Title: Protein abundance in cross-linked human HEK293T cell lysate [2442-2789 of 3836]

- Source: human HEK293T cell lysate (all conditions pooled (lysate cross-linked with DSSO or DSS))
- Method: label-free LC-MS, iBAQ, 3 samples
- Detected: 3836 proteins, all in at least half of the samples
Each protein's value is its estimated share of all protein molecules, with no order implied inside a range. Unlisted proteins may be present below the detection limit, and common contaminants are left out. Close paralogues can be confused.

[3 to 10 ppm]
Gene	Accession
ABITRAM	Q9NX38
ACO2	Q99798
ACSL3	O95573
ACSL4	O60488
ACTR6	Q9GZN1
ADAT3	Q96EY9
ADD3	Q9UEY8
AFG2A	Q8NB90
AKTIP	Q9H8T0
ALDH18A1	P54886
ANAPC10	Q9UM13
ANKRD52	Q8NB46
AP1S1	P61966
ARAF	P10398
ARFIP2	P53365
ARGLU1	Q9NWB6
ARL6	Q9H0F7
ARL6IP4	Q66PJ3
ARMC8	Q8IUR7
AS3MT	Q9HBK9
ATE1	O95260
ATG16L1	Q676U5
ATG4C	Q96DT6
ATP6V0A1	Q93050
BAG4	O95429
BCR	P11274
BORCS6	Q96GS4
C1orf50	Q9BV19
CALCOCO2	Q13137
CASC3	O15234
CASTOR2	A6NHX0
CCNA2	P20248
CCNH	P51946
CDC23	Q9UJX2
CDC40	O60508
CDCA3	Q99618
CDKN2C	P42773
CEP85	Q6P2H3
CGGBP1	Q9UFW8
CHD1	O14646
CHD4	Q14839
CHEK1	O14757
CHMP2A	O43633
CHTF8	P0CG13
CHUK	O15111
CIAO3	Q9H6Q4
CKAP2	Q8WWK9
CLASP1	Q7Z460
CMIP	Q8IY22
CNOT10	Q9H9A5
CNOT11	Q9UKZ1
COG2	Q14746
COG3	Q96JB2
COG4	Q9H9E3
COG5	Q9UP83
CPSF1	Q10570
CRADD	P78560
CRELD2	Q6UXH1
CTDP1	Q9Y5B0
CTU1	Q7Z7A3
CUL4A	Q13619
CWC22	Q9HCG8
DCAF8	Q5TAQ9
DCP1B	Q8IZD4
DDHD2	O94830
DDX49	Q9Y6V7
DDX55	Q8NHQ9
DHX37	Q8IY37
DNAJB4	Q9UDY4
DNAJC17	Q9NVM6
DOCK7	Q96N67
DTL	Q9NZJ0
DYNC1LI2	O43237
DYNC2H1	Q8NCM8
ECI2	O75521
EEA1	Q15075
EEF1AKMT1	Q8WVE0
EFL1	Q7Z2Z2
EHD4	Q9H223
EIF4G3	O43432
ELAVL2/ELAVL4	Q12926
ERCC2	P18074
ERI3	O43414
ERLIN1	O75477
ESF1	Q9H501
EXOC8	Q8IYI6
FAM114A2	Q9NRY5
FAM91A1	Q658Y4
FBXO3	Q9UK99
FBXW11/BTRC	Q9UKB1
FBXW8	Q8N3Y1
FEM1A	Q9BSK4
FHL2	Q14192
FHOD1	Q9Y613
FIS1	Q9Y3D6
FPGT	O14772
FRG1	Q14331
FSD1	Q9BTV5
GAA	P10253
GABPA	Q06546
GGA3	Q9NZ52
GNAQ	P50148
GPATCH11	Q8N954
GRIPAP1	Q4V328
GRK2/GRK3	P25098
GSTCD	Q8NEC7
GTF2H2C/GTF2H2	Q6P1K8
GTF3C1	Q12789
GTF3C3	Q9Y5Q9
HAUS1	Q96CS2
HELLS	Q9NRZ9
HERC4	Q5GLZ8
HERC5	Q9UII4
HINT2	Q9BX68
HINT3	Q9NQE9
HLCS	P50747
HLTF	Q14527
HMGA2	P52926
HTT	P42858
HUS1	O60921
IFIT5	Q13325
IFT74	Q96LB3
INPPL1	O15357
INTS13	Q9NVM9
INTS14	Q96SY0
INTS3	Q68E01
INTS7	Q9NVH2
IRAK1	P51617
ISCA2	Q86U28
IVNS1ABP	Q9Y6Y0
IWS1	Q96ST2
KAT8	Q9H7Z6
KATNA1	O75449
KDM5C	P41229
KIF1B	O60333
KIF3B	O15066
KLHDC4	Q8TBB5
KNTC1	P50748
KRT18	P05783
KRT8	P05787
KTN1	Q86UP2
L1RE1	Q9UN81
LANCL2	Q9NS86
LAS1L	Q9Y4W2
LIMD1	Q9UGP4
LMAN2	Q12907
LMNB2	Q03252
LRPPRC	P42704
LXN	Q9BS40
MAP2K7	O14733
MAP3K7	O43318
MAP4K4	O95819
MAP7D1	Q3KQU3
MAPK12	P53778
MAPKAPK2	P49137
MARK2	Q7KZI7
MARK3	P27448
MDN1	Q9NU22
MED15	Q96RN5
MED4	Q9NPJ6
Mgu	P10746
MICALL1	Q8N3F8
MIOS	Q9NXC5
MOCS3	O95396
MON2	Q7Z3U7
MORF4L1	Q9UBU8
MORF4L2	Q15014
MTHFS	P49914
MTOR	P42345
MTRR	Q9UBK8
MZT1	Q08AG7
N4BP1	O75113
NAA30	Q147X3
NAT1	P18440
NCAPD3	P42695
NCAPG2	Q86XI2
NCK1	P16333
NCLN	Q969V3
NDE1/NDEL1	Q9NXR1
NDOR1	Q9UHB4
NECAP1	Q8NC96
NFKBIE	O00221
NHEJ1	Q9H9Q4
NKRF	O15226
NMRAL1	Q9HBL8
NOC2L	Q9Y3T9
NOC3L	Q8WTT2
NOMO1/NOMO3/NOMO2	Q15155
NSMCE4A	Q9NXX6
NSUN5	Q96P11
NSUN6	Q8TEA1
NT5C3B	Q969T7
NUDT12	Q9BQG2
NUDT16	Q96DE0
NUDT4B	A0A024RBG1
NUF2	Q9BZD4
NUMA1	Q14980
OBI1	Q5W0B1
OCRL	Q01968
OSBPL1A	Q9BXW6
OSBPL3	Q9H4L5
OTUD5	Q96G74
PABIR1	Q96E09
PACSIN3	Q9UKS6
PAK4	O96013
PARP2	Q9UGN5
PARVB	Q9HBI1
PAXBP1	Q9Y5B6
PCID2	Q5JVF3
PCLAF	Q15004
PCYT1A	P49585
PDLIM3	Q53GG5
PDLIM7	Q9NR12
PDPK1/PDPK2P	O15530
PDZD11	Q5EBL8
PEX5	P50542
PHKA1	P46020
PHKA2	P46019
PLEC	Q15149
PLEKHF2	Q9H8W4
PLK1	P53350
PMM1	Q92871
POLE2	P56282
PPCS	Q9HAB8
PPFIA1	Q13136
PPFIA3	O75145
PPIG	Q13427
PPP2R5E	Q16537
PPP4R1	Q8TF05
PPP6R2	O75170
PRKAA2	P54646
PTBP3	O95758
PTK2	Q05397
PTPN23	Q9H3S7
RABEP2	Q9H5N1
RABGAP1	Q9Y3P9
RABGAP1L	B7ZAP0
RAD1	O60671
RAD51	Q06609
RADX	Q6NSI4
RAP2B	P61225
RBM38	Q9H0Z9
RBPMS	Q93062
RCCD1	A6NED2
RFC1	P35251
RHOG	P84095
RIDA	P52758
RILPL1	Q5EBL4
RIPK1	Q13546
RMND5A	Q9H871
RNF146	Q9NTX7
RNF2	Q99496
RNF25	Q96BH1
RPAP1	Q9BWH6
RPS6KA1	Q15418
RRAS2	P62070
RSBN1	Q5VWQ0
RTKN	Q9BST9
RTN4	Q9NQC3
RUFY3	Q7L099
SCARB1	Q8WTV0
SCARB2	Q14108
SCP2	P22307
SCYL2	Q6P3W7
SEC11A	P67812
SEC24D	O94855
SEC61A1	P61619
SELENOO	Q9BVL4
SEPTIN3	Q9UH03
SHC1	P29353
SNRNP27	Q8WVK2
SNX17	Q15036
SNX4	O95219
SPATS2L	Q9NUQ6
SPCS2	Q15005
SPIN1/SPIN3	Q9Y657
SPRYD7	Q5W111
SPTLC1	O15269
SRGAP2/SRGAP1/SRGAP2B/…	O75044
SSR1	P43307
STAG2	Q8N3U4
STAM	Q92783
STAT5B	P51692
STAU2	Q9NUL3
STK10	O94804
STK39	Q9UEW8
STRIP1	Q5VSL9
STXBP1	P61764
SULT1A1/SULT1A2/SULT1A4/…	P50225
SUPT7L	O94864
TAF15	Q92804
TBK1	Q9UHD2
TFCP2	Q12800
THOC1	Q96FV9
THYN1	Q9P016
TIA1	P31483
TJAP1	Q5JTD0
TLE4	Q04727
TOR1AIP2	Q8NFQ8
TP53BP2	Q13625
TRADD	Q15628
TRAPPC12	Q8WVT3
TRAPPC13	A5PLN9
TRIM11	Q96F44
TRIM24	O15164
TRIM27	P14373
TRIM33	Q9UPN9
TRIP12	Q14669
TRIP4	Q15650
TRMT13	Q9NUP7
TUBGCP2	Q9BSJ2
TUSC1	Q2TAM9
UBE4A	Q14139
UBR2	Q8IWV8
UBR3	Q6ZT12
UBXN4	Q92575
UBXN6	Q9BZV1
UCKL1	Q9NWZ5
UFC1	Q9Y3C8
UPF2	Q9HAU5
URI1	O94763
USP13	Q92995
USP19	O94966
UTP18	Q9Y5J1
UTP3	Q9NQZ2
VIPAS39	Q9H9C1
VPS16	Q9H269
VPS26B	Q4G0F5
VPS36	Q86VN1
VPS45	Q9NRW7
WASHC3	Q9Y3C0
WDR11	Q9BZH6
WDR13	Q9H1Z4
WDR3	Q9UNX4
WDR36	Q8NI36
WDR62	O43379
WDR75	Q8IWA0
WNK1	Q9H4A3
XPO6	Q96QU8
XRCC1	P18887
ZC3H11A	O75152
ZC3H14	Q6PJT7
ZC3H7A	Q8IWR0
ZFAND5	O76080
ZFR	Q96KR1
ZNF330	Q9Y3S2
ZNF346	Q9UL40
ZNF787	Q6DD87